Xylose

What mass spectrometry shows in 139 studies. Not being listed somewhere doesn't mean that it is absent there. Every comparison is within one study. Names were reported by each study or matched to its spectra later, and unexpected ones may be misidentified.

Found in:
  blood plasma (Homo sapiens); 18 studies
  blood serum (Mus musculus); 12 studies
  blood serum (Homo sapiens); 7 studies
  feces (Homo sapiens); 7 studies
  blood plasma (Mus musculus); 6 studies
  liver (Mus musculus); 6 studies
  urine (Homo sapiens); 5 studies
  feces (Mus musculus); 4 studies
  cultured cells (Escherichia coli); 3 studies
  kidney (Mus musculus); 3 studies
  feces (microbial community with Homo sapiens); 3 studies
  leaf (Arabidopsis thaliana); 2 studies
  cerebrospinal fluid (Homo sapiens); 2 studies
  cerebellum (Homo sapiens); 2 studies
  embryo (Hordeum vulgare); 2 studies
  cecal contents (Mus musculus); 2 studies
  bone marrow-derived macrophages (Mus musculus); 2 studies
  cultured cells (Acinetobacter johnsonii); 1 study
  cultured cells (Acinetobacter radioresistens); 1 study
  shoot (Arabidopsis thaliana); 1 study
  seedling shoots (Arabidopsis thaliana); 1 study
  inflorescence (Arabidopsis thaliana); 1 study
  root (Arabidopsis thaliana); 1 study
  cultured cells (Auxenochlorella protothecoides); 1 study
  cultured cells (Beauveria bassiana); 1 study
  blood serum (Bos indicus); 1 study
  blood plasma (Bos taurus); 1 study
  uterine fluid (Bos taurus); 1 study
  leaf (Brassica nigra); 1 study
  cultured cells (Breviolum minutum); 1 study
  duodenum (Canis lupus familiaris); 1 study
  ileum (Canis lupus familiaris); 1 study
  colon (Canis lupus familiaris); 1 study
  rectum (Canis lupus familiaris); 1 study
  edible part (Capsicum annuum); 1 study
  whole larvae (Centroptilum triangulifer); 1 study
  cultured cells (Chlamydomonas reinhardtii); 1 study
  brain (Danio rerio); 1 study
  eye (Danio rerio); 1 study
  fin (Danio rerio); 1 study
  heart (Danio rerio); 1 study
  intestine (Danio rerio); 1 study
  liver (Danio rerio); 1 study
  blood serum (Danio rerio); 1 study
  whole body (Drosophila melanogaster); 1 study
  head (Drosophila melanogaster); 1 study
  larva (Duponchelia fovealis); 1 study
  larva (Duponchelia fovealis with Beauveria bassiana); 1 study
  feces (Felis catus); 1 study
  edible part (Fragaria x ananassa); 1 study
  saliva (Homo sapiens); 1 study
  keratinocytes (Homo sapiens); 1 study
  melanoma cells (Homo sapiens); 1 study
  PC-3 cells (Homo sapiens); 1 study
  K562 cells (Homo sapiens); 1 study
  breast milk (Homo sapiens); 1 study
  blood serum (Homo sapiens with Plasmodium falciparum); 1 study
  feces (Homo sapiens with microbial community); 1 study
  jejunum lumen (Homo sapiens); 1 study
  liver (Homo sapiens); 1 study
  CAR T cells (Homo sapiens); 1 study
  thyroid (Homo sapiens); 1 study
  amniotic fluid (Homo sapiens); 1 study
  inferior temporal gyrus (Homo sapiens); 1 study
  red blood cells (Homo sapiens); 1 study
  HEK293T cells (Homo sapiens); 1 study
  cerebral cortex (Homo sapiens); 1 study
  lymphoblastoid cell lines (Homo sapiens); 1 study
  MDA-MB-231 cells (Homo sapiens); 1 study
  shoot (Hordeum vulgare); 1 study
  leaf (Lactuca sativa); 1 study
  edible part (Lactuca sativa); 1 study
  seed (Lens culinaris); 1 study
  blood plasma (Macaca mulatta); 1 study
  edible part (Malus domestica); 1 study
  blood plasma (Mirounga angustirostris); 1 study
  hindbrain (Mus musculus); 1 study
  lung (Mus musculus); 1 study
  cecal contents (Mus musculus with Clostridioides difficile); 1 study
  blood serum (Mus musculus with Pseudomonas aeruginosa); 1 study
  cecal contents (Mus musculus with Clostridium sporogenes); 1 study
  feces (Mus musculus with Clostridium sporogenes); 1 study
  urine (Mus musculus); 1 study
  cecal contents (Mus musculus with Bacteroides thetaiotaomicron with Clostridium sporogenes with Escherichia coli); 1 study
  cecal contents (Mus musculus with Bacteroides thetaiotaomicron with Clostridium sporogenes with Escherichia coli with Clostridioides difficile); 1 study
  brain (Mus musculus); 1 study
  blood plasma (Mus musculus with Plasmodium chabaudi); 1 study
  cecum (Mus musculus); 1 study
  cerebrospinal fluid (Mus musculus); 1 study
  heart ventricle (Mus musculus); 1 study
  skeletal muscle (Mus musculus); 1 study
  subcutaneous adipose tissue (Mus musculus); 1 study
  colon contents (Mus musculus); 1 study
  heart (Mus musculus); 1 study
  colon mucosa (Mus musculus); 1 study
  feces (Mus musculus with Limosilactobacillus reuteri); 1 study
  cerebral cortex (Mus musculus); 1 study
  extensor digitorum longus muscle (Mus musculus); 1 study
  soleus muscle (Mus musculus); 1 study
  cortex (Mus musculus); 1 study
  hippocampus (Mus musculus); 1 study
  leaf (Nicotiana tabacum); 1 study
  leaf (Nicotiana tabacum with Cucumber mosaic virus); 1 study
  edible part (Ocimum basilicum); 1 study
  leaf (Oryza sativa); 1 study
  caryopsis (Oryza sativa); 1 study
  whole plant (Oryza sativa); 1 study
  rumen fluid (Ovis aries); 1 study
  leaf (Panicum maximum); 1 study
  fruit (Phoenix dactylifera); 1 study
  edible part (Prunus persica); 1 study
  edible part (Pyrus communis); 1 study
  hippocampus (Rattus norvegicus); 1 study
  duodenum (Rattus norvegicus); 1 study
  ileum (Rattus norvegicus); 1 study
  esophageal epithelium (Rattus norvegicus); 1 study
  blood plasma (Rattus norvegicus); 1 study
  cultured cells (Saccharomyces cerevisiae); 1 study
  cultured cells (Salmonella enterica); 1 study
  ovary (Solanum lycopersicum); 1 study
  cultured cells (Symbiodinium microadriaticum); 1 study
  root (Thesium chinense); 1 study
  haustorium (Thesium chinense); 1 study
  seed (Vigna unguiculata); 1 study
  wine (Vitis vinifera); 1 study
  feces (microbial community with Canis lupus familiaris); 1 study

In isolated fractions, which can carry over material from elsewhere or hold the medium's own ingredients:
  cultured cells, culture medium (Acinetobacter johnsonii); 1 study
  cultured cells, culture medium (Acinetobacter radioresistens); 1 study
  cultured cells, culture medium (Bacteroides fragilis with Bacteroides vulgatus with Bacteroides ovatus with Bacteroides dorei with Parabacteroides distasonis with Escherichia coli); 1 study
  cultured cells, culture medium (Escherichia coli); 1 study
  reactor water, culture medium (microbial community); 1 study

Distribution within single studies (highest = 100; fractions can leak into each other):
  Canis lupus familiaris: rectum 100, colon 80, ileum 18, duodenum 8

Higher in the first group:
  blood plasma of fasting northern elephant seals | 60 min vs 0 min of insulin infusion, late fasting | 1.7-fold (n=4)
  mature seeds (caryopses) of rice | cultivar Kasalath (indica) vs cultivar Nipponbare (japonica) | 1.9-fold (n=4)
  cecal contents of gnotobiotic Swiss Webster mice colonized with B. thetaiotaomicron, C. sporogenes and E. coli | toxin-deficient C. difficile R20291 infection vs uninfected | 1.7-fold (n=4)
  Breviolum minutum cultures (strain RT2) grown in F/2 medium | antibiotic mix plus Triton X-100 vs untreated | 1.6-fold (n=5)
  rosette leaves of 3-week-old Arabidopsis thaliana Col-0 (DR5 line) plants | drought for 14 days vs well-watered, hda6 mutant | 1.6-fold (n=4)
  leaves of field-grown Panicum maximum plants | elevated CO2 and elevated temperature vs ambient conditions, 50 days | 3.2-fold (n=4)
  ovaries of Micro-Tom tomato plants | pollination vs no pollination at 2 days after anthesis, wild type | 2.2-fold (n=6)
  ovaries of Micro-Tom tomato plants | procera mutant vs wild type, 2 days after anthesis, no pollination | 2.6-fold (n=6)
  seeds of cowpea (Vigna unguiculata) | soaked 5 h vs control (unsoaked) seeds | 5.5-fold (n=3)
  seeds of cowpea (Vigna unguiculata) | 35 °C vs 25 °C germination, both dark and 80% water | 3.8-fold (n=3)
  seeds of cowpea (Vigna unguiculata) | 35 °C vs 25 °C germination, both 12 h light and 140% water | 1.5-fold (n=3)
  uterine fluid of Holstein dairy cows | cows with metritis vs matched cows without metritis, on the day of metritis diagnosis | 3.7-fold (n=52)

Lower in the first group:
  serum of 15-month-old male mice | 16 h fast vs fed, wild type | 2.3-fold (n=6)
  serum of 15-month-old male mice | 16 h fast vs fed, SIRT6 overexpression | 2.2-fold (n=6)
  serum of mice | 8% hypoxia for 2 days vs normoxia | 1.6-fold (n=8)
  serum of adult mice after cecal ligation and puncture vs serum of adult mice after sham surgery | cecal ligation and puncture vs sham surgery, both gavaged with 12C-serine | 1.6-fold (n=4)
  cecal content of cefoperazone-treated adult C57BL/6 mice | 24 h after C. difficile challenge vs before challenge | 2.6-fold (n=7)
  cecal content of cefoperazone-treated adult C57BL/6 mice | 30 h after C. difficile challenge vs before challenge | 4.5-fold (n=7)
  caecal contents of adult male conventional C57BL/6J mice | restraint stress (collected 45 min later) vs naive | 2.1-fold (n=7)
  caecal contents of adult male colonized germ-free C57BL/6J mice | restraint stress (collected 45 min later) vs naive | 1.9-fold (n=7)
  luminal contents of the cecum of C57BL/6 mice | amoxicillin vs vehicle | 7.7-fold (n=6)
  luminal contents of the colon of C57BL/6 mice | amoxicillin vs vehicle | 13-fold (n=5)
  eye of adult zebrafish | antimicrobials vs untreated control | 2.3-fold (n=8)
  feces of healthy adult domestic shorthair cats | clindamycin with placebo (days 26-28) vs baseline | 24-fold (n=8)
  feces of healthy adult domestic shorthair cats | clindamycin with synbiotic (days 26-28) vs baseline | 14-fold (n=8)
  feces of adult C57BL/6 mice | Altered Schaedler Flora colonization vs germ-free | 2.6-fold (n=7)
  leaves of 4-week-old Brassica nigra plants | methyl jasmonate vs mock-sprayed control | 1.6-fold (n=10)

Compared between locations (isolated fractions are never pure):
  intestinal contents of healthy adult dogs | colon vs ileum | 9.7-fold higher (n=6)